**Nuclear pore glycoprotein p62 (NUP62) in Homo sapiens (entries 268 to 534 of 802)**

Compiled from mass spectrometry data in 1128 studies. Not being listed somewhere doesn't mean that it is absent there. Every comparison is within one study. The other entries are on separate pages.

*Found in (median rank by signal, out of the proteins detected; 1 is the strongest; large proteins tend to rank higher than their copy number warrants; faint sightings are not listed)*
NBL-S cells  rank 1500 of 3900 (1 study)
induced regulatory T cells  rank 1400 of 3500 (1 study)
jejunal mucosa  rank 1900 of 6400 (1 study)
jejunal enterocytes  rank 1900 of 6200 (1 study)
dermal microvascular endothelial cells  rank 1900 of 6700 (2 studies, 1700 to 2200)
bone marrow stromal stem cells  rank 1400 of 3700 (1 study)
coronary artery endothelial cells  rank 1500 of 3900 (4 studies, 1100 to 1900)
hTERT-BJ-5ta fibroblasts  rank 1200 of 2300 (1 study)
cervical squamous cell carcinoma cells  rank 1900 of 6300 (1 study)
THP-1 macrophages  rank 1500 of 4000 (8 studies, middle half 1200 to 1700)
SKOV3-IP1 cells  rank 1900 of 6300 (1 study)
umbilical cord blood  rank 1100 of 2200 (1 study)
H9 embryonic stem cells  rank 1600 of 4600 (1 study)
cancer-associated fibroblasts  rank 2000 of 6700 (2 studies, 1400 to 2600)
iPSC-derived neural cells  rank 2200 of 8300 (1 study)
pluripotent stem cell-derived neurons  rank 1500 of 4100 (1 study)
HFF-1 cells (Homo sapiens with Human betaherpesvirus 5)  rank 1700 of 5100 (1 study)
OVCAR-8 cells  rank 1900 of 6300 (2 studies, 1800 to 2000)
skin fibroblasts  rank 1500 of 4100 (9 studies, middle half 1400 to 2000)
SK-N-SH cells (Homo sapiens with Japanese encephalitis virus)  rank 1400 of 3200 (1 study)
NLF cells  rank 1400 of 3600 (1 study)
NCI-H1975 cells  rank 2200 of 7900 (1 study)
SeAx cells  rank 1400 of 3500 (1 study)
MO3.13 cells  rank 1400 of 3200 (1 study)
pancreatic tumor  rank 2100 of 7600 (3 studies, 1600 to 2200)
NCH82 cells  rank 1200 of 2600 (1 study)
MIA PaCa-2 cells  rank 1800 of 5200 (11 studies, middle half 1400 to 1900)
Capan-2 cells  rank 1500 of 3700 (2 studies, 1400 to 1600)
Ramos cells  rank 1800 of 5500 (4 studies, 1300 to 3100)
dermal fibroblasts  rank 1700 of 5000 (9 studies, middle half 1500 to 2200)
SUP-T1 cells  rank 1300 of 2700 (2 studies, 660 to 1900)
BT12 cells  rank 1200 of 2400 (1 study)
Panc-1 cells  rank 1900 of 6200 (6 studies, 1200 to 2800)
OMM2.3 cells  rank 1400 of 3300 (1 study)
LS1034 cells  rank 2200 of 7900 (1 study)
retinal pigment epithelium  rank 2100 of 7100 (1 study)
low-density neutrophils  rank 1400 of 3200 (1 study)
HaCaT cells  rank 1600 of 3900 (7 studies, 880 to 1900)
SKM-1 cells  rank 1900 of 6000 (1 study)
SUM159PT cells  rank 1900 of 5600 (5 studies, 1300 to 2600)
SK-N-SH cells (Homo sapiens with West Nile virus)  rank 1400 of 3200 (1 study)
BT40 cells  rank 1700 of 4600 (1 study)
PC-3 cells  rank 1900 of 5800 (10 studies, middle half 1400 to 2000)
head and neck squamous cell carcinoma tumor  rank 2400 of 9200 (1 study)
HSC-6 cells  rank 1400 of 3200 (1 study)
LNCaP AI cells  rank 2100 of 6700 (1 study)
CD8+ T cells  rank 1300 of 2800 (2 studies, 1100 to 1500)
T47D cells  rank 1700 of 4800 (7 studies, 1000 to 2900)
umbilical vein endothelial cells  rank 1900 of 5600 (4 studies, 1500 to 2200)
HepAD38 cells  rank 1700 of 4400 (1 study)
HT-1080 cells  rank 1800 of 5000 (5 studies, 1200 to 2300)
synovial membrane  rank 2100 of 7000 (1 study)
enteroids  rank 2000 of 6300 (1 study)
cultured adipocytes  rank 2000 of 6000 (1 study)
LM2 cells  rank 2200 of 7400 (1 study)
bone marrow mesenchymal progenitor cells  rank 1500 of 3500 (1 study)
MDA-MB-468 cells  rank 2000 of 6200 (4 studies, 1800 to 2900)
colorectal tumor  rank 2000 of 6100 (3 studies, 1800 to 2700)
neuroblastoma cells  rank 1600 of 3800 (1 study)
epidermis of skin equivalent  rank 1500 of 3700 (1 study)
endothelial colony forming cells  rank 2300 of 8300 (1 study)
JeKo-1 cells  rank 1900 of 5500 (1 study)
KM12 cells  rank 2100 of 6700 (1 study)
MOLT-4 cells  rank 1900 of 5600 (2 studies, 830 to 3000)
SW480 cells  rank 2100 of 6900 (7 studies, 820 to 3200)
SK-N-SH cells  rank 1500 of 3300 (1 study)
BJ-5ta cells  rank 2100 of 6400 (1 study)
22Rv1 cells  rank 1800 of 5100 (8 studies, middle half 1300 to 2100)
SW620 cells  rank 2100 of 6700 (4 studies, 1300 to 2800)
BT-474 cells  rank 2000 of 5800 (4 studies, 1800 to 2600)
CuFi-5 cells  rank 1600 of 3700 (1 study)
H292 cells  rank 1100 of 1700 (1 study)
urinary bladder  rank 1800 of 4600 (1 study)
ovarian tumor  rank 2200 of 7300 (3 studies, 2100 to 2300)
cerebral organoids  rank 1900 of 5400 (9 studies, middle half 1300 to 2000)
ALL-SIL cells  rank 1500 of 3300 (1 study)
VL-17A cells  rank 2000 of 6100 (1 study)
kidney organoids  rank 1600 of 3800 (2 studies, 1400 to 1800)
1411H cells  rank 1200 of 2100 (1 study)
HEK293A cells  rank 1700 of 4400 (1 study)
synovial fibroblasts  rank 1700 of 4100 (2 studies, 1400 to 1900)
hCMEC/D3 cells  rank 1900 of 5500 (2 studies, 1900 to 2000)
BT-20 cells  rank 2000 of 6000 (2 studies, 1400 to 2700)
Burkitt lymphoma tumor  rank 1800 of 4900 (1 study)
medulloblastoma  rank 2300 of 7700 (2 studies, 1500 to 3200)
Ewing sarcoma cells  rank 2300 of 7300 (1 study)
HEL cells  rank 2000 of 5500 (1 study)
ARPE-19 cells  rank 2100 of 6600 (2 studies, 1900 to 2400)
A549 cells (Homo sapiens with Influenza A virus)  rank 2200 of 7100 (4 studies, 1600 to 3200)
skin organoid epidermis  rank 2200 of 7100 (1 study)
monocyte-derived macrophages  rank 1900 of 5000 (8 studies, middle half 1700 to 2100)
bronchial epithelial cells  rank 1800 of 4600 (2 studies, 1700 to 1900)
HepG2 cells  rank 2100 of 6000 (20 studies, middle half 1500 to 2300)
bile duct  rank 1800 of 4600 (1 study)
LOUCY cells  rank 1600 of 3600 (1 study)
KARPAS-45 cells  rank 1500 of 3400 (1 study)
pancreatic stellate cells  rank 1700 of 4200 (1 study)
cartilage chondrocytes  rank 1500 of 3100 (1 study)
low-grade serous ovarian carcinoma cell lines  rank 2000 of 5500 (1 study)
astrocytes (Homo sapiens with Severe acute respiratory syndrome coronavirus 2)  rank 2000 of 5600 (1 study)
A549-hACE2 cells (Homo sapiens with Severe acute respiratory syndrome coronavirus 2)  rank 2200 of 6700 (1 study)
pancreatic duct-like organoids  rank 1900 of 5200 (2 studies, 1900 to 2000)
MNT-1 cells  rank 2000 of 5800 (2 studies, 1900 to 2200)
kidney  rank 1500 of 3000 (3 studies, 1300 to 2700)
CD34+ hematopoietic stem/progenitor cells  rank 2200 of 7000 (1 study)
JJN-3 cells  rank 2500 of 8400 (1 study)
BT-549 cells  rank 2100 of 5900 (4 studies, 1300 to 2700)
cardiac endothelial cells  rank 2500 of 8400 (1 study)
MUTZ-3 cells  rank 1700 of 4200 (1 study)
KGN cells  rank 1700 of 4100 (3 studies, 1200 to 1900)
HFF-1 cells (Homo sapiens with Monkeypox virus)  rank 1500 of 3000 (1 study)
liver sinusoidal endothelial cells  rank 2200 of 6800 (1 study)
DU145 cells  rank 2100 of 6200 (2 studies, 1900 to 2400)
diffuse intrinsic pontine glioma cells  rank 1700 of 3800 (1 study)
JHOC-5 cells  rank 2300 of 6900 (2 studies, 1700 to 2800)
A549 cells (Homo sapiens with Simian adenovirus Y25 with Severe acute respiratory syndrome coronavirus 2)  rank 2200 of 6400 (1 study)
HT-29 cells  rank 2400 of 7500 (5 studies, 1200 to 3500)
SK-OV-3 cells  rank 1700 of 3900 (5 studies, 600 to 2800)
MKL-1 cells (Homo sapiens with Merkel cell polyomavirus)  rank 1700 of 3900 (1 study)
aortic endothelial cells  rank 2200 of 6100 (2 studies, 1800 to 2500)
MDA-MB-415 cells  rank 1700 of 4000 (1 study)
luminal progenitor cells  rank 2100 of 5800 (1 study)
kidney endothelial cells  rank 2500 of 8500 (1 study)
CCRF-CEM cells  rank 1700 of 3600 (1 study)
Caco-2 cells (Homo sapiens with Severe acute respiratory syndrome coronavirus 2)  rank 2000 of 5100 (4 studies, 1700 to 2300)
MDA-MB-436 cells  rank 1100 of 1600 (1 study)
A549-hACE2 cells  rank 2300 of 6700 (1 study)
astrocytes (Homo sapiens with Human immunodeficiency virus 1 with Severe acute respiratory syndrome coronavirus 2)  rank 2100 of 5600 (1 study)
iPSC-derived podocytes  rank 1600 of 3400 (1 study)
pericytes (Homo sapiens with Human immunodeficiency virus 1 with Severe acute respiratory syndrome coronavirus 2)  rank 2200 of 6500 (1 study)
D283 Med cells  rank 2700 of 9600 (1 study)
RPTEC/TERT1 cells  rank 1600 of 3300 (2 studies, 1400 to 1800)
EA.hy926 cells  rank 2500 of 7900 (2 studies, 2200 to 2700)
SK-N-BE(2) cells (Homo sapiens with Human alphaherpesvirus 3)  rank 2100 of 5600 (1 study)
brainstem organoids  rank 1500 of 3000 (1 study)
HFFF2 cells (Homo sapiens with Human betaherpesvirus 5)  rank 2300 of 6800 (1 study)
brain endothelial cells  rank 2600 of 8500 (1 study)
iPSC-derived astrocytes (Homo sapiens with JC polyomavirus)  rank 2400 of 7600 (1 study)
H441 cells  rank 2400 of 7600 (3 studies, 1600 to 3100)
pericytes (Homo sapiens with Severe acute respiratory syndrome coronavirus 2)  rank 2300 of 6500 (1 study)
SUIT-2.028 cells  rank 1200 of 1700 (1 study)
SQ20B cells  rank 1600 of 3200 (1 study)
HPAF-II cells  rank 1700 of 3800 (2 studies, 1600 to 1800)
differentiated neural progenitor cells  rank 2200 of 5900 (1 study)
bone marrow mesenchymal stromal cells  rank 2000 of 4800 (2 studies, 1800 to 2200)
cardiac organoids  rank 2000 of 5200 (2 studies, 1700 to 2400)
Huh1 cells  rank 2200 of 5900 (2 studies, 2100 to 2200)
LPS141 cells  rank 2300 of 6600 (1 study)
A2780 cells  rank 2200 of 6100 (4 studies, 820 to 2600)
endothelial cells  rank 1900 of 4300 (1 study)
MOLT-16 cells  rank 1700 of 3400 (1 study)
T24 cells  rank 1900 of 4400 (4 studies, 1600 to 2700)
P12-ICHIKAWA cells  rank 1700 of 3300 (1 study)
olfactory neuroepithelial cells  rank 1500 of 2900 (1 study)
glioblastoma primary cells  rank 1600 of 3200 (1 study)
visceral adipose tissue  rank 1400 of 2300 (1 study)
lung microvascular endothelial cells  rank 1900 of 4600 (1 study)
granulosa cells  rank 1800 of 4000 (4 studies, 1600 to 2100)
neutrophils  rank 1500 of 2900 (5 studies, 840 to 2200)
trophoblast stem cells  rank 2100 of 5200 (2 studies, 1300 to 2800)
circulating osteoprogenitor cells  rank 1500 of 2900 (1 study)
breast  rank 2200 of 5900 (3 studies, 1700 to 3800)
A-498 cells  rank 2100 of 5300 (2 studies, 1900 to 2400)
HUVEC  rank 2300 of 6500 (5 studies, 2100 to 2500)
ABC-1 cells  rank 1700 of 3300 (1 study)
lung endothelial cells  rank 2700 of 8500 (1 study)
C1R cells  rank 1400 of 2200 (1 study)
A673 cells  rank 2200 of 5900 (2 studies, 840 to 3600)
RERF-LC-KJ cells  rank 1700 of 3300 (1 study)
colon cancer cells  rank 2300 of 6100 (1 study)
NCI-H1650 cells  rank 1700 of 3300 (1 study)
LX-2 cells  rank 2500 of 7300 (2 studies, 2200 to 2800)
blood outgrowth endothelial cells  rank 2700 of 8300 (1 study)
mature monocyte-derived dendritic cells  rank 1800 of 3800 (1 study)
choroid plexus organoids  rank 2300 of 6300 (1 study)
HCC1937 cells  rank 1900 of 4100 (1 study)
PEER cells  rank 1700 of 3400 (1 study)
HFFF-TERT fibroblasts  rank 2400 of 6900 (2 studies, 1800 to 3100)
pancreatic cancer cells  rank 2300 of 6300 (3 studies, 1200 to 2300)
skeletal muscle  rank 1600 of 3100 (2 studies, 1400 to 1900)
liver endothelial cells  rank 2700 of 8400 (1 study)
pancreatic tumor epithelium  rank 1700 of 3200 (1 study)
iPSC-derived midbrain dopaminergic neurons  rank 2400 of 6800 (2 studies, 2300 to 2600)
proximal tubular epithelial cells  rank 2400 of 6400 (1 study)
H226 cells  rank 1700 of 3100 (1 study)
mature monocyte-derived dendritic cells (Homo sapiens with human herpesvirus 1)  rank 1800 of 3800 (1 study)
mesenchymal stem cells  rank 2100 of 4800 (4 studies, 1500 to 2500)
NCI-H2030 cells  rank 2200 of 5600 (2 studies, 2100 to 2300)
B-ALL cells  rank 1300 of 1800 (1 study)
triple-negative breast cancer cells  rank 1400 of 2300 (1 study)
Tig120 fibroblasts  rank 1800 of 3500 (1 study)
WPMY-1 cells  rank 1700 of 3100 (1 study)
placental villi  rank 1700 of 3200 (1 study)
cardiac fibroblasts  rank 1900 of 3900 (1 study)
KBM-7 cells  rank 2600 of 7500 (1 study)
TEX cells  rank 2500 of 6800 (1 study)
meibomian gland carcinoma cells  rank 1900 of 3800 (1 study)
placental villi (Homo sapiens with Zika virus)  rank 1700 of 3200 (1 study)
HFFF-TERT fibroblasts (Homo sapiens with Vaccinia virus)  rank 2500 of 6900 (2 studies, 1900 to 3200)
Flp-In T-REx 293 cells  rank 2800 of 8300 (1 study)
Caco-2 cells  rank 2200 of 5200 (5 studies, 2000 to 3200)
BE(2)-C cells  rank 2300 of 5400 (2 studies)
cortical organoids  rank 2100 of 4900 (4 studies, 1700 to 3300)
VCaP cells  rank 2400 of 6300 (2 studies, 1700 to 3100)
skeletal muscle myotubes  rank 1800 of 3600 (1 study)
brain microvascular endothelial cells  rank 2100 of 4900 (5 studies, 1600 to 2200)
iPSC-derived neurons  rank 2500 of 6900 (5 studies, 780 to 4400)
HCCLM3 cells  rank 2300 of 5800 (1 study)
GSC456 glioblastoma stem cells  rank 2600 of 7000 (1 study)
HFFF-TERT fibroblasts (Homo sapiens with Human betaherpesvirus 5)  rank 2600 of 7000 (2 studies, 2300 to 2900)
MDA-MB-231-LM2 cells  rank 2300 of 5600 (1 study)
monocyte-derived mature dendritic cells (Homo sapiens with Human alphaherpesvirus 2)  rank 1900 of 3900 (1 study)
melanoma  rank 2600 of 7400 (2 studies, 2000 to 3300)
QH cells  rank 1800 of 3500 (1 study)
pancreatic cancer cell lines  rank 1800 of 3500 (1 study)
iPSC-derived microglia  rank 2500 of 6500 (1 study)
CD8+ T cell clones  rank 1600 of 2800 (1 study)
monocyte-derived mature dendritic cells (Homo sapiens with Human alphaherpesvirus 1)  rank 1900 of 3900 (1 study)
LN-18 cells  rank 1500 of 2300 (1 study)
Merkel cell carcinoma xenograft tumor (Homo sapiens with Mus musculus)  rank 3200 of 11000 (1 study)
SK-MEL-2 cells  rank 2500 of 6600 (1 study)
pancreas  rank 2500 of 6300 (2 studies, 2400 to 2500)
kidney tubular epithelial cells  rank 3000 of 9200 (1 study)
skin mast cells  rank 1700 of 2900 (1 study)
lung tumor  rank 2300 of 5700 (4 studies, 1400 to 3600)
iPSC-derived retinal pigment epithelium  rank 2700 of 7600 (1 study)
HSB-2 cells  rank 1800 of 3300 (1 study)
BJ fibroblasts  rank 1600 of 2500 (1 study)
dermis  rank 1600 of 2500 (2 studies, 1200 to 1900)
cytotrophoblast progenitor cells  rank 1700 of 2900 (1 study)
JSQ-3 cells  rank 1800 of 3300 (1 study)
vertebra  rank 2400 of 5700 (1 study)
thyroid gland  rank 2000 of 4100 (2 studies, 1400 to 2600)
SCC-25 cells  rank 1800 of 3300 (1 study)
testis  rank 2400 of 5700 (1 study)
OKF6/TERT1 cells  rank 2000 of 4100 (1 study)
embryoid bodies  rank 2700 of 7200 (1 study)
chronic lymphocytic leukemia cells  rank 2000 of 3800 (3 studies, 1600 to 2300)
SW1710 cells  rank 1600 of 2500 (1 study)
blood neutrophils  rank 2000 of 3900 (8 studies, middle half 1700 to 2200)
monocyte-derived mature dendritic cells  rank 2000 of 3900 (1 study)
BxPC-3 cells  rank 1800 of 3400 (2 studies, 1800 to 1900)
frontal lobe  rank 1700 of 3000 (1 study)
CD4+CCR6+ T cells  rank 2200 of 5000 (1 study)
mesangial cells  rank 2600 of 6800 (1 study)
HPB-ALL cells  rank 1800 of 3200 (1 study)
keratinocytes  rank 2100 of 4200 (5 studies, 1700 to 3300)
Hs 578T cells  rank 2400 of 5600 (2 studies)
AGS cells  rank 2300 of 5300 (3 studies, 2300 to 2500)
NCI-H929 cells  rank 3000 of 8500 (1 study)
MRC-5 cells  rank 2200 of 4700 (2 studies, 1200 to 3200)
OCI cells  rank 1700 of 2600 (1 study)
H1299 cells  rank 2800 of 7300 (3 studies, 1700 to 3200)
SUIT-2 cells  rank 1600 of 2500 (1 study)
glioblastoma stem cells  rank 1900 of 3400 (1 study)
hepatic stellate cells  rank 2600 of 6400 (1 study)
intestine  rank 1500 of 2200 (1 study)
paraganglioma  rank 1900 of 3500 (1 study)
pancreatic β-like cell spheroids  rank 1600 of 2400 (1 study)
neural stem cell spheroids  rank 1700 of 2600 (1 study)
lung  rank 2500 of 5800 (5 studies, 1700 to 2800)
brain organoids (Homo sapiens with Oropouche virus)  rank 2400 of 5200 (1 study)
transplanted colon organoids  rank 2200 of 4700 (1 study)
CHLA-266 cells  rank 1700 of 2700 (1 study)
cholangiocytes  rank 2800 of 7500 (1 study)
skull  rank 2400 of 5100 (1 study)
ChiPS4 cells  rank 2000 of 3900 (1 study)